# MI domain-containing protein (CHLRE_17g696250v5), Chlamydomonas reinhardtii

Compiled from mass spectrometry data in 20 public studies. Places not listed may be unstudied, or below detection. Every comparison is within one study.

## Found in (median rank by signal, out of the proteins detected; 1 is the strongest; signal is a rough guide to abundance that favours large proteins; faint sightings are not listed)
- cultured cells	no. 700 of 2300 (17 studies, middle half 500 to 1000)

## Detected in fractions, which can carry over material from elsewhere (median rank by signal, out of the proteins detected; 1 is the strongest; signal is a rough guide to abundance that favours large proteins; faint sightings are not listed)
- cultured cells, membranes	no. 200 of 1800 (1 study)
- cultured cells, thylakoids	no. 620 of 2200 (1 study)

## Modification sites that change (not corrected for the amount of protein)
- S1061 phosphorylation (CHLRE_17g696250v5): high light for 24 h vs normal light [Chlamydomonas reinhardtii cells grown photoautotrophically in TP medium (strains CC-124, CC-125 and CC-4375 IFT46::YFP)]: 4× higher (n=12)
- S1264 phosphorylation (CHLRE_17g696250v5): PetD ΔN vs wild type [Chlamydomonas reinhardtii cells]: 2.3× higher (n=4)